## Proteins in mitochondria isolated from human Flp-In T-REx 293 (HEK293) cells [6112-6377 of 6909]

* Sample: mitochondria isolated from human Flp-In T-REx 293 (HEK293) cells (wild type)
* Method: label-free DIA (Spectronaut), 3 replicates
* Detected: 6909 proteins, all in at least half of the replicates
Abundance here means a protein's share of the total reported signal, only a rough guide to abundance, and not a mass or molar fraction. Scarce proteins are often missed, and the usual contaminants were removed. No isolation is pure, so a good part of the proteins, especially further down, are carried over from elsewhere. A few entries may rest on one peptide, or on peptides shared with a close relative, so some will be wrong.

| rank | symbol | description | amount (ppm) | found in | known location |
| --- | --- | --- | --- | --- | --- |
| 6112 | GSN | Gelsolin | 9.2 | 3/3 | cytoplasm and cytoskeleton |
| 6113 | PCSK1N | ProSAAS | 9.2 | 3/3 | secreted and Golgi |
| 6114 | MME | Neprilysin | 9.1 | 3/3 | cell membrane |
| 6115 | RNF213 | E3 ubiquitin-protein ligase RNF213 | 9.1 | 3/3 | cytoplasm and cytosol |
| 6116 | GGPS1 | Geranylgeranyl pyrophosphate synthase | 9.1 | 3/3 | cytoplasm and perinuclear region |
| 6117 | NT5DC1 | 5'-nucleotidase domain-containing protein 1 | 9.1 | 3/3 |  |
| 6118 | ARHGAP29 | Rho GTPase-activating protein 29 | 9.1 | 3/3 |  |
| 6119 | ZWINT | Outer kinetochore KNL1 complex subunit ZWINT | 9.1 | 3/3 | nucleus and chromosome |
| 6120 | CENPE | Centromere-associated protein E | 9.1 | 3/3 | chromosome and centromere |
| 6121 | SURF6 | Surfeit locus protein 6 | 9.1 | 3/3 | nucleus and nucleoplasm |
| 6122 | KIF26A | Kinesin-like protein KIF26A | 9.1 | 3/3 | cytoplasm and cytoskeleton |
| 6123 | CRIM1 | Cysteine-rich motor neuron 1 protein | 9.1 | 3/3 | secreted and cell membrane |
| 6124 | ARID3A | AT-rich interactive domain-containing protein 3A | 9.1 | 3/3 | nucleus and cytoplasm |
| 6125 | FASTK | Fas-activated serine/threonine kinase | 9.1 | 3/3 | mitochondrion |
| 6126 | CDKN2AIP | CDKN2A-interacting protein | 9.1 | 3/3 | nucleus and nucleoplasm |
| 6127 | KHNYN | Protein KHNYN | 9.1 | 3/3 |  |
| 6128 | SLU7 | Pre-mRNA-splicing factor SLU7 | 9.1 | 3/3 | nucleus and cytoplasm |
| 6129 | VPS13B | Intermembrane lipid transfer protein VPS13B | 9.1 | 3/3 | recycling endosome membrane and cytoplasmic vesicle |
| 6130 | DNMBP | Dynamin-binding protein | 9.1 | 3/3 | cytoplasm and Golgi |
| 6131 | CTSH | Pro-cathepsin H | 9.1 | 2/3 | lysosome |
| 6132 | ATP8B2 | Phospholipid-transporting ATPase ID | 9.1 | 3/3 | cell membrane and endoplasmic reticulum |
| 6133 | SH3D19 | SH3 domain-containing protein 19 | 9 | 3/3 | cytoplasm and nucleus |
| 6134 | NSMCE2 | E3 SUMO-protein ligase NSE2 | 9 | 3/3 | nucleus and chromosome |
| 6135 | RALGAPA1 | Ral GTPase-activating protein subunit alpha-1 | 9 | 3/3 | cytoplasm and nucleus |
| 6136 | TAF2 | Transcription initiation factor TFIID subunit 2 | 9 | 2/3 | nucleus |
| 6137 | SSU72 | RNA polymerase II subunit A C-terminal domain phosphatase SSU72 | 9 | 3/3 | nucleus and cytoplasm |
| 6138 | INTS9 | Integrator complex subunit 9 | 9 | 3/3 | nucleus and cytoplasm |
| 6139 | SLTM | SAFB-like transcription modulator | 9 | 3/3 | nucleus |
| 6140 | MKS1 | Tectonic-like complex member MKS1 | 9 | 3/3 | cytoplasm and cytoskeleton |
| 6141 | SLC25A23 | Mitochondrial adenyl nucleotide antiporter SLC25A23 | 9 | 3/3 | mitochondrion |
| 6142 | KDM6A | Lysine-specific demethylase 6A | 9 | 3/3 | nucleus |
| 6143 | NIPA2 | Magnesium transporter NIPA2 | 9 | 3/3 | cell membrane and early endosome |
| 6144 | INPP5F | Phosphatidylinositide phosphatase SAC2 | 9 | 3/3 | membrane and clathrin-coated pit |
| 6145 | ADAM23 | Disintegrin and metalloproteinase domain-containing protein 23 | 9 | 3/3 | cell membrane and secreted |
| 6146 | JMJD6 | Bifunctional arginine demethylase and lysyl-hydroxylase JMJD6 | 9 | 3/3 | nucleus and nucleoplasm |
| 6147 | KRIT1 | Krev interaction trapped protein 1 | 9 | 3/3 | cytoplasm and cytoskeleton |
| 6148 | BRSK2 | Serine/threonine-protein kinase BRSK2 | 8.9 | 3/3 | cytoplasm and cytoskeleton |
| 6149 | AKAP8 | A-kinase anchor protein 8 | 8.9 | 3/3 | nucleus and nucleolus |
| 6150 | RASA1 | Ras GTPase-activating protein 1 | 8.9 | 3/3 | cytoplasm |
| 6151 | TTC5 | Tetratricopeptide repeat protein 5 | 8.9 | 3/3 | nucleus and cytoplasm |
| 6152 | SBNO1 | Protein strawberry notch homolog 1 | 8.9 | 3/3 | nucleus |
| 6153 | ANO8 | Anoctamin-8 | 8.9 | 3/3 | cell membrane |
| 6154 | GCFC2 | Intron Large complex component GCFC2 | 8.9 | 3/3 | nucleus and nucleoplasm |
| 6155 | CNTNAP3B/CNTNAP3 | Contactin-associated protein-like 3B | 8.9 | 3/3 | membrane |
| 6156 | WDR41 | WD repeat-containing protein 41 | 8.9 | 3/3 | cytoplasm |
| 6157 | MCTP2 | Multiple C2 and transmembrane domain-containing protein 2 | 8.9 | 3/3 | membrane |
| 6158 | GPBP1 | Vasculin | 8.9 | 3/3 | nucleus and cytoplasm |
| 6159 | SUPT6H | Transcription elongation factor SPT6 | 8.9 | 3/3 | nucleus |
| 6160 | FGFRL1 | Fibroblast growth factor receptor-like 1 | 8.9 | 3/3 | membrane |
| 6161 | MARF1 | Meiosis regulator and mRNA stability factor 1 | 8.8 | 3/3 | peroxisome |
| 6162 | DNAAF10 | Dynein axonemal assembly factor 10 | 8.8 | 3/3 | dynein axonemal particle |
| 6163 | KCNQ5 | Potassium voltage-gated channel subfamily KQT member 5 | 8.8 | 3/3 | cell membrane |
| 6164 | BMI1 | Polycomb complex protein BMI-1 | 8.8 | 3/3 | nucleus and cytoplasm |
| 6165 | RXRB | Retinoic acid receptor RXR-beta | 8.8 | 3/3 | nucleus and cytoplasm |
| 6166 | TNRC6B | Trinucleotide repeat-containing gene 6B protein | 8.8 | 3/3 | cytoplasm and p-body |
| 6167 | GXYLT2 | Glucoside xylosyltransferase 2 | 8.8 | 3/3 | membrane |
| 6168 | HAT1 | Histone acetyltransferase type B catalytic subunit | 8.8 | 3/3 | nucleus and mitochondrion |
| 6169 | CHURC1 | Protein Churchill | 8.8 | 2/3 |  |
| 6170 | TNFAIP1 | BTB/POZ domain-containing adapter for CUL3-mediated RhoA degradation protein 2 | 8.8 | 3/3 | cytoplasm and nucleus |
| 6171 | CENPU | Centromere protein U | 8.8 | 3/3 | cytoplasm and nucleus |
| 6172 | DTNBP1 | Dysbindin | 8.8 | 3/3 | cytoplasm and cytoplasmic vesicle membrane |
| 6173 | ZNF414 | Zinc finger protein 414 | 8.8 | 3/3 | nucleus |
| 6174 | GRAMD1B | Protein Aster-B | 8.8 | 3/3 | endoplasmic reticulum and cell membrane |
| 6175 | DNASE1L1 | Deoxyribonuclease-1-like 1 | 8.8 | 2/3 | endoplasmic reticulum |
| 6176 | TRAPPC10 | Trafficking protein particle complex subunit 10 | 8.7 | 3/3 | Golgi |
| 6177 | C1QL4 | Complement C1q-like protein 4 | 8.7 | 3/3 | secreted |
| 6178 | FUNDC1 | FUN14 domain-containing protein 1 | 8.7 | 3/3 | mitochondrion |
| 6179 | OSBPL2 | Oxysterol-binding protein-related protein 2 | 8.7 | 3/3 | cytoplasm and cytosol |
| 6180 | GMPPB | Mannose-1-phosphate guanylyltransferase catalytic subunit beta | 8.7 | 3/3 | cytoplasm |
| 6181 | ZFP91 | E3 ubiquitin-protein ligase ZFP91 | 8.7 | 3/3 | nucleus |
| 6182 | B4GALNT4 | N-acetyl-beta-glucosaminyl-glycoprotein 4-beta-N-acetylgalactosaminyltransferase 1 | 8.7 | 2/3 | Golgi |
| 6183 | RPE | Ribulose-phosphate 3-epimerase | 8.7 | 3/3 |  |
| 6184 | ALMS1 | Centrosome-associated protein ALMS1 | 8.7 | 3/3 | cytoplasm and cytoskeleton |
| 6185 | SH2B1 | SH2B adapter protein 1 | 8.7 | 3/3 | cytoplasm and membrane |
| 6186 | LRFN4 | Leucine-rich repeat and fibronectin type-III domain-containing protein 4 | 8.7 | 2/3 | membrane |
| 6187 | INTS14 | Integrator complex subunit 14 | 8.7 | 3/3 | nucleus |
| 6188 | WDR62 | WD repeat-containing protein 62 | 8.7 | 3/3 | nucleus and cytoplasm |
| 6189 | CCS | Copper chaperone for superoxide dismutase | 8.7 | 3/3 | cytoplasm |
| 6190 | THUMPD3 | tRNA (guanine(6)-N(2))-methyltransferase THUMP3 | 8.6 | 3/3 | cytoplasm |
| 6191 | ARFGEF2 | Brefeldin A-inhibited guanine nucleotide-exchange protein 2 | 8.6 | 3/3 | cytoplasm and membrane |
| 6192 | EP300 | Histone acetyltransferase p300 | 8.6 | 3/3 | cytoplasm and nucleus |
| 6193 | LCMT1 | Leucine carboxyl methyltransferase 1 | 8.6 | 3/3 |  |
| 6194 | RAD51AP1 | RAD51-associated protein 1 | 8.6 | 3/3 | chromosome and nucleus |
| 6195 | SIX1 | Homeobox protein SIX1 | 8.6 | 3/3 | nucleus and cytoplasm |
| 6196 | ESPL1 | Separin | 8.6 | 3/3 | cytoplasm and nucleus |
| 6197 | WDFY3 | WD repeat and FYVE domain-containing protein 3 | 8.6 | 3/3 | nucleus and cytoplasm |
| 6198 | ABRAXAS2 | BRISC complex subunit Abraxas 2 | 8.6 | 3/3 | cytoplasm and nucleus |
| 6199 | PINX1 | PIN2/TERF1-interacting telomerase inhibitor 1 | 8.6 | 3/3 | nucleus and nucleolus |
| 6200 | CAND2 | Cullin-associated NEDD8-dissociated protein 2 | 8.6 | 3/3 | nucleus |
| 6201 | PRKG1 | cGMP-dependent protein kinase 1 | 8.5 | 3/3 | cytoplasm |
| 6202 | ZC2HC1A | Zinc finger C2HC domain-containing protein 1A | 8.5 | 3/3 |  |
| 6203 | DYNC2I1 | Cytoplasmic dynein 2 intermediate chain 1 | 8.5 | 3/3 | cell projection and cilium |
| 6204 | KLHL12 | Kelch-like protein 12 | 8.5 | 3/3 | cytoplasmic vesicle and copii-coated vesicle |
| 6205 | WDR75 | WD repeat-containing protein 75 | 8.5 | 3/3 | nucleus and nucleolus |
| 6206 | ZNF280C | Zinc finger protein 280C | 8.5 | 3/3 | nucleus |
| 6207 | WNT11 | Protein Wnt-11 | 8.5 | 3/3 | secreted and extracellular space |
| 6208 | FLRT3 | Leucine-rich repeat transmembrane protein FLRT3 | 8.5 | 3/3 | cell membrane and presynaptic cell membrane |
| 6209 | ADGRL3 | Adhesion G protein-coupled receptor L3 | 8.5 | 3/3 | cell membrane and postsynaptic cell membrane |
| 6210 | ARHGEF5 | Rho guanine nucleotide exchange factor 5 | 8.5 | 3/3 | cytoplasm and nucleus |
| 6211 | ZFAND2B | AN1-type zinc finger protein 2B | 8.5 | 3/3 | endoplasmic reticulum |
| 6212 | CRCP | DNA-directed RNA polymerase III subunit RPC9 | 8.5 | 3/3 | nucleus and cell membrane |
| 6213 | TUFT1 | Tuftelin | 8.4 | 3/3 | secreted |
| 6214 | FAM171B | Protein FAM171B | 8.4 | 3/3 | cytoplasmic granule and membrane |
| 6215 | SETD1A | Histone-lysine N-methyltransferase SETD1A | 8.4 | 3/3 | nucleus and chromosome |
| 6216 | EVI5 | Ecotropic viral integration site 5 protein homolog | 8.4 | 3/3 | nucleus and cytoplasm |
| 6217 | NADK | NAD kinase | 8.4 | 3/3 |  |
| 6218 | PLAT | Tissue-type plasminogen activator | 8.4 | 3/3 | secreted and extracellular space |
| 6219 | ERCC6L | DNA excision repair protein ERCC-6-like | 8.4 | 3/3 | chromosome and centromere |
| 6220 | CDK6 | Cyclin-dependent kinase 6 | 8.4 | 3/3 | cytoplasm and nucleus |
| 6221 | BANP | Protein BANP | 8.4 | 3/3 | nucleus and cytoplasm |
| 6222 | NKD2 | Protein naked cuticle homolog 2 | 8.4 | 3/3 | cell membrane and cytoplasm |
| 6223 | ALG14 | UDP-N-acetylglucosamine transferase subunit ALG14 | 8.4 | 3/3 | endoplasmic reticulum |
| 6224 | OXR1 | Oxidation resistance protein 1 | 8.4 | 3/3 | mitochondrion |
| 6225 | LTBP1 | Latent-transforming growth factor beta-binding protein 1 | 8.3 | 3/3 | secreted and extracellular space |
| 6226 | RNF217 | E3 ubiquitin-protein ligase RNF217 | 8.3 | 3/3 | membrane and cytoplasm |
| 6227 | IFT81 | Intraflagellar transport protein 81 homolog | 8.3 | 3/3 | cell projection and cilium |
| 6228 | ERVMER34-1 | Endogenous retroviral envelope protein HEMO | 8.3 | 3/3 | cell membrane and secreted |
| 6229 | PEX11A | Peroxisomal membrane protein 11A | 8.3 | 3/3 | peroxisome |
| 6230 | GMPPA | Mannose-1-phosphate guanylyltransferase regulatory subunit alpha | 8.3 | 3/3 | cytoplasm |
| 6231 | MED24 | Mediator of RNA polymerase II transcription subunit 24 | 8.3 | 3/3 | nucleus |
| 6232 | GALK2 | N-acetylgalactosamine kinase | 8.3 | 3/3 |  |
| 6233 | RBPJ | Recombining binding protein suppressor of hairless | 8.2 | 3/3 | nucleus and cytoplasm |
| 6234 | FAM20C | Extracellular serine/threonine protein kinase FAM20C | 8.2 | 2/3 | Golgi and secreted |
| 6235 | PHLDB3 | Pleckstrin homology-like domain family B member 3 | 8.2 | 3/3 |  |
| 6236 | MLX | Max-like protein X | 8.2 | 3/3 | cytoplasm and nucleus |
| 6237 | ZC3HC1 | Zinc finger C3HC-type protein 1 | 8.2 | 3/3 | nucleus |
| 6238 | SERAC1 | Protein SERAC1 | 8.2 | 3/3 | mitochondrion and endoplasmic reticulum |
| 6239 | LEO1 | RNA polymerase-associated protein LEO1 | 8.2 | 3/3 | nucleus |
| 6240 | CPM | Carboxypeptidase M | 8.2 | 3/3 | cell membrane |
| 6241 | SAMD1 | Sterile alpha motif domain-containing protein 1 | 8.2 | 3/3 | nucleus and chromosome |
| 6242 | SNUPN | Snurportin-1 | 8.2 | 3/3 | nucleus and cytoplasm |
| 6243 | MCOLN2 | Mucolipin-2 | 8.2 | 3/3 | cell membrane and late endosome membrane |
| 6244 | KSR1 | Kinase suppressor of Ras 1 | 8.2 | 3/3 | cytoplasm and membrane |
| 6245 | CASP7 | Caspase-7 | 8.1 | 3/3 | cytoplasm and cytosol |
| 6246 | ABHD3 | Phospholipase ABHD3 | 8.1 | 3/3 | membrane |
| 6247 | MAP4K3 | Mitogen-activated protein kinase kinase kinase kinase 3 | 8.1 | 3/3 |  |
| 6248 | IRS2 | Insulin receptor substrate 2 | 8.1 | 3/3 | cytoplasm and cytosol |
| 6249 | MTRR | Methionine synthase reductase | 8.1 | 3/3 | cytoplasm |
| 6250 | ARID1B | AT-rich interactive domain-containing protein 1B | 8.1 | 3/3 | nucleus |
| 6251 | DROSHA | Ribonuclease 3 | 8.1 | 3/3 | nucleus and nucleolus |
| 6252 | KMT2D | Histone-lysine N-methyltransferase 2D | 8.1 | 3/3 | nucleus |
| 6253 | LGALS1 | Galectin-1 | 8.1 | 3/3 | secreted and extracellular space |
| 6254 | CEP164 | Centrosomal protein of 164 kDa | 8.1 | 3/3 | cytoplasm and cytoskeleton |
| 6255 | ANAPC5 | Anaphase-promoting complex subunit 5 | 8.1 | 3/3 | nucleus and cytoplasm |
| 6256 | DENND4A | C-myc promoter-binding protein | 8.1 | 3/3 | nucleus |
| 6257 | FAM120B | Constitutive coactivator of peroxisome proliferator-activated receptor gamma | 8.1 | 3/3 | nucleus |
| 6258 | AKAP10 | A-kinase anchor protein 10, mitochondrial | 8.1 | 3/3 | mitochondrion and membrane |
| 6259 | MTMR12 | Myotubularin-related protein 12 | 8.1 | 3/3 | cytoplasm and sarcoplasmic reticulum |
| 6260 | DGCR2 | Integral membrane protein DGCR2/IDD | 8.1 | 3/3 | membrane |
| 6261 | HEATR5B | HEAT repeat-containing protein 5B | 8.1 | 3/3 | cytoplasm and perinuclear region |
| 6262 | PLCD1 | 1-phosphatidylinositol 4,5-bisphosphate phosphodiesterase delta-1 | 8.1 | 3/3 |  |
| 6263 | ZNF787 | Zinc finger protein 787 | 8 | 3/3 | nucleus |
| 6264 | WDR83 | WD repeat domain-containing protein 83 | 8 | 3/3 | cytoplasm and lysosome |
| 6265 | DOCK5 | Dedicator of cytokinesis protein 5 | 8 | 3/3 | cytoplasm and cell membrane |
| 6266 | ERCC4 | DNA repair endonuclease XPF | 8 | 3/3 | nucleus and chromosome |
| 6267 | PRKD1 | Serine/threonine-protein kinase D1 | 8 | 3/3 | cytoplasm and cell membrane |
| 6268 | NINJ1 | Ninjurin-1 | 8 | 3/3 | cell membrane and synaptic cell membrane |
| 6269 | GALM | Galactose mutarotase | 8 | 3/3 | cytoplasm |
| 6270 | DDR1 | Epithelial discoidin domain-containing receptor 1 | 8 | 3/3 | cell membrane and secreted |
| 6271 | POLA1 | DNA polymerase alpha catalytic subunit | 8 | 3/3 | nucleus and cytoplasm |
| 6272 | DTL | Denticleless protein homolog | 8 | 3/3 | nucleus and cytoplasm |
| 6273 | HECA | Headcase protein homolog | 8 | 3/3 |  |
| 6274 | USF2 | Upstream stimulatory factor 2 | 8 | 3/3 | nucleus |
| 6275 | RXRA | Retinoic acid receptor RXR-alpha | 7.9 | 3/3 | nucleus and cytoplasm |
| 6276 | AAR2 | Protein AAR2 homolog | 7.9 | 3/3 |  |
| 6277 | FOXP4 | Forkhead box protein P4 | 7.9 | 3/3 | nucleus |
| 6278 | MCRS1 | Microspherule protein 1 | 7.9 | 3/3 | nucleus and nucleolus |
| 6279 | VPS39 | Vam6/Vps39-like protein | 7.9 | 3/3 | cytoplasm and lysosome |
| 6280 | GPN1 | GPN-loop GTPase 1 | 7.9 | 3/3 | cytoplasm and nucleus |
| 6281 | ANKZF1 | tRNA endonuclease ANKZF1 | 7.9 | 3/3 | cytoplasm |
| 6282 | PBX1 | Pre-B-cell leukemia transcription factor 1 | 7.9 | 3/3 | nucleus |
| 6283 | ABL2 | Tyrosine-protein kinase ABL2 | 7.9 | 3/3 | cytoplasm and cytoskeleton |
| 6284 | POC1B | POC1 centriolar protein homolog B | 7.9 | 3/3 | cytoplasm and cytoskeleton |
| 6285 | IGFBP7 | Insulin-like growth factor-binding protein 7 | 7.9 | 3/3 | secreted |
| 6286 | SIRT6 | NAD-dependent protein deacylase sirtuin-6 | 7.9 | 2/3 | nucleus and chromosome |
| 6287 | PUM3 | Pumilio homolog 3 | 7.9 | 3/3 | nucleus and nucleolus |
| 6288 | CEP63 | Centrosomal protein of 63 kDa | 7.9 | 3/3 | cytoplasm and cytoskeleton |
| 6289 | GLUD2 | Glutamate dehydrogenase 2, mitochondrial | 7.9 | 3/3 | mitochondrion |
| 6290 | SHISA8 | Protein shisa-8 | 7.8 | 3/3 | membrane |
| 6291 | NXPH4 | Neurexophilin-4 | 7.8 | 3/3 | secreted |
| 6292 | VPS8 | Vacuolar protein sorting-associated protein 8 homolog | 7.8 | 3/3 | early endosome |
| 6293 | PPM1A | Protein phosphatase 1A | 7.8 | 2/3 | nucleus and cytoplasm |
| 6294 | PCNX1 | Pecanex-like protein 1 | 7.8 | 3/3 | membrane |
| 6295 | BRAP | BRCA1-associated protein | 7.8 | 3/3 | cytoplasm |
| 6296 | OGFOD1 | Prolyl 3-hydroxylase OGFOD1 | 7.8 | 3/3 | cytoplasm and nucleus |
| 6297 | RNF10 | E3 ubiquitin-protein ligase RNF10 | 7.8 | 3/3 | cytoplasm and nucleus |
| 6298 | LDB1 | LIM domain-binding protein 1 | 7.8 | 3/3 | nucleus |
| 6299 | FBXL17 | F-box/LRR-repeat protein 17 | 7.7 | 3/3 | cytoplasm and nucleus |
| 6300 | AHI1 | Jouberin | 7.7 | 3/3 | cytoplasm and cytoskeleton |
| 6301 | BIRC6 | Dual E2 ubiquitin-conjugating enzyme/E3 ubiquitin-protein ligase BIRC6 | 7.7 | 3/3 | Golgi and endosome |
| 6302 | PI4KB | Phosphatidylinositol 4-kinase beta | 7.7 | 3/3 | endomembrane system and mitochondrion |
| 6303 | ERICH1 | Glutamate-rich protein 1 | 7.7 | 3/3 |  |
| 6304 | HECTD3 | E3 ubiquitin-protein ligase HECTD3 | 7.7 | 3/3 | cytoplasm and perinuclear region |
| 6305 | DDB2 | DNA damage-binding protein 2 | 7.7 | 3/3 | nucleus and chromosome |
| 6306 | SNX13 | Sorting nexin-13 | 7.7 | 3/3 | early endosome membrane |
| 6307 | CLK2 | Dual specificity protein kinase CLK2 | 7.7 | 3/3 | nucleus |
| 6308 | ABHD15 | Protein ABHD15 | 7.7 | 3/3 | secreted |
| 6309 | SCNM1 | Sodium channel modifier 1 | 7.7 | 3/3 | nucleus and nucleoplasm |
| 6310 | UBP1 | Upstream-binding protein 1 | 7.7 | 3/3 | nucleus |
| 6311 | MPPE1 | Metallophosphoesterase 1 | 7.7 | 2/3 | endoplasmic reticulum |
| 6312 | ATG16L1 | Autophagy-related protein 16-1 | 7.6 | 3/3 | cytoplasm and preautophagosomal structure membrane |
| 6313 | JMJD4 | 2-oxoglutarate and iron-dependent oxygenase JMJD4 | 7.6 | 3/3 | cytoplasm |
| 6314 | WDR91 | WD repeat-containing protein 91 | 7.6 | 3/3 | early endosome membrane and late endosome membrane |
| 6315 | KIAA0930 | Uncharacterized protein KIAA0930 | 7.6 | 3/3 |  |
| 6316 | CNTNAP2 | Contactin-associated protein-like 2 | 7.6 | 3/3 | membrane and cell projection |
| 6317 | ERF | ETS domain-containing transcription factor ERF | 7.6 | 3/3 | nucleus |
| 6318 | GGT1 | Glutathione hydrolase 1 proenzyme | 7.6 | 3/3 | cell membrane |
| 6319 | CXCR4 | C-X-C chemokine receptor type 4 | 7.6 | 3/3 | cell membrane and cell junction |
| 6320 | DUS3L | tRNA-dihydrouridine(47) synthase [NAD(P)(+)]-like | 7.6 | 3/3 |  |
| 6321 | PAF1 | RNA polymerase II-associated factor 1 homolog | 7.6 | 3/3 | nucleus |
| 6322 | NUDT7 | Peroxisomal coenzyme A diphosphatase NUDT7 | 7.6 | 3/3 | peroxisome |
| 6323 | MINDY2 | Ubiquitin carboxyl-terminal hydrolase MINDY-2 | 7.6 | 3/3 |  |
| 6324 | OBI1 | ORC ubiquitin ligase 1 | 7.6 | 3/3 | chromosome |
| 6325 | DOCK4 | Dedicator of cytokinesis protein 4 | 7.6 | 3/3 | cell membrane and cell projection |
| 6326 | WDR81 | WD repeat-containing protein 81 | 7.6 | 3/3 | early endosome membrane and late endosome membrane |
| 6327 | SFXN5 | Sideroflexin-5 | 7.6 | 3/3 | mitochondrion |
| 6328 | AREL1 | Apoptosis-resistant E3 ubiquitin protein ligase 1 | 7.5 | 3/3 |  |
| 6329 | ORC6 | Origin recognition complex subunit 6 | 7.5 | 3/3 | nucleus |
| 6330 | ATF7IP | Activating transcription factor 7-interacting protein 1 | 7.5 | 3/3 | nucleus |
| 6331 | GCNT2 | N-acetyllactosaminide beta-1,6-N-acetylglucosaminyl-transferase | 7.5 | 3/3 | Golgi |
| 6332 | MEMO1 | Protein MEMO1 | 7.5 | 3/3 |  |
| 6333 | PPIL2 | RING-type E3 ubiquitin-protein ligase PPIL2 | 7.5 | 3/3 | nucleus |
| 6334 | DNAJC18 | DnaJ homolog subfamily C member 18 | 7.5 | 3/3 | endoplasmic reticulum |
| 6335 | TNC | Tenascin | 7.5 | 3/3 | secreted and extracellular space |
| 6336 | PARP14 | Protein mono-ADP-ribosyltransferase PARP14 | 7.5 | 3/3 | nucleus and cytoplasm |
| 6337 | SFRP1 | Secreted frizzled-related protein 1 | 7.4 | 3/3 | secreted |
| 6338 | GPRC5B | G-protein coupled receptor family C group 5 member B | 7.4 | 3/3 | cell membrane and cytoplasmic vesicle membrane |
| 6339 | ZNF318 | Zinc finger protein 318 | 7.4 | 3/3 | nucleus |
| 6340 | DPH5 | Diphthine methyl ester synthase | 7.4 | 3/3 |  |
| 6341 | APAF1 | Apoptotic protease-activating factor 1 | 7.4 | 3/3 | cytoplasm |
| 6342 | EGFLAM | Pikachurin | 7.4 | 3/3 | secreted and extracellular space |
| 6343 | ZFYVE9 | Zinc finger FYVE domain-containing protein 9 | 7.4 | 3/3 | cytoplasm and early endosome membrane |
| 6344 | KHDC4 | KH homology domain-containing protein 4 | 7.4 | 3/3 | nucleus and cytoplasm |
| 6345 | FBXO30 | F-box only protein 30 | 7.4 | 3/3 |  |
| 6346 | ADGRA3 | Adhesion G protein-coupled receptor A3 | 7.4 | 3/3 | membrane |
| 6347 | PAN3 | PAN2-PAN3 deadenylation complex subunit PAN3 | 7.4 | 2/3 | cytoplasm and p-body |
| 6348 | ZNF277 | Zinc finger protein 277 | 7.3 | 3/3 | nucleus |
| 6349 | PMF1 | Polyamine-modulated factor 1 | 7.3 | 3/3 | nucleus and chromosome |
| 6350 | DCPS | m7GpppX diphosphatase | 7.3 | 3/3 | cytoplasm and nucleus |
| 6351 | RFFL | E3 ubiquitin-protein ligase rififylin | 7.3 | 3/3 | cytoplasm and cytosol |
| 6352 | PPP1R14C | Protein phosphatase 1 regulatory subunit 14C | 7.3 | 3/3 | cytoplasm and membrane |
| 6353 | USP11 | Ubiquitin carboxyl-terminal hydrolase 11 | 7.3 | 3/3 | nucleus and cytoplasm |
| 6354 | CGRRF1 | Cell growth regulator with RING finger domain protein 1 | 7.3 | 3/3 | nucleus and endoplasmic reticulum |
| 6355 | SRFBP1 | Serum response factor-binding protein 1 | 7.3 | 3/3 | cytoplasm and perinuclear region |
| 6356 | NUSAP1 | Nucleolar and spindle-associated protein 1 | 7.2 | 3/3 | cytoplasm and nucleus |
| 6357 | MKRN1 | E3 ubiquitin-protein ligase makorin-1 | 7.2 | 3/3 |  |
| 6358 | DHPS | Deoxyhypusine synthase | 7.2 | 3/3 |  |
| 6359 | ELP4 | Elongator complex protein 4 | 7.2 | 3/3 | cytoplasm and nucleus |
| 6360 | FBXO21 | F-box only protein 21 | 7.2 | 3/3 |  |
| 6361 | ADAP1 | Arf-GAP with dual PH domain-containing protein 1 | 7.2 | 2/3 | nucleus and cytoplasm |
| 6362 | MLF2 | Myeloid leukemia factor 2 | 7.2 | 3/3 | cytoplasm and nucleus |
| 6363 | C2CD3 | C2 domain-containing protein 3 | 7.2 | 3/3 | cytoplasm and cytoskeleton |
| 6364 | SALL2 | Sal-like protein 2 | 7.2 | 3/3 | nucleus |
| 6365 | SUGCT | Succinyl-CoA:glutarate CoA-transferase | 7.2 | 3/3 | mitochondrion |
| 6366 | RUFY3 | Protein RUFY3 | 7.2 | 3/3 | cytoplasm and endomembrane system |
| 6367 | FA2H | Fatty acid 2-hydroxylase | 7.2 | 3/3 | endoplasmic reticulum and microsome membrane |
| 6368 | HEATR3 | HEAT repeat-containing protein 3 | 7.2 | 3/3 |  |
| 6369 | CNTRL | Centriolin | 7.2 | 3/3 | cytoplasm and cytoskeleton |
| 6370 | TSNAX | Translin-associated protein X | 7.1 | 3/3 | cytoplasm and perinuclear region |
| 6371 | CLN8 | Protein CLN8 | 7.1 | 3/3 | endoplasmic reticulum |
| 6372 | MRTFA | Myocardin-related transcription factor A | 7.1 | 3/3 | cytoplasm and nucleus |
| 6373 | GTF2H1 | General transcription factor IIH subunit 1 | 7.1 | 3/3 | nucleus |
| 6374 | SYTL4 | Synaptotagmin-like protein 4 | 7.1 | 3/3 | membrane and cell membrane |
| 6375 | GALNT18 | Polypeptide N-acetylgalactosaminyltransferase 18 | 7.1 | 3/3 | Golgi |
| 6376 | TBC1D31 | TBC1 domain family member 31 | 7.1 | 3/3 | cytoplasm and cytoskeleton |
| 6377 | ADNP | Activity-dependent neuroprotector homeobox protein | 7.1 | 3/3 | nucleus and chromosome |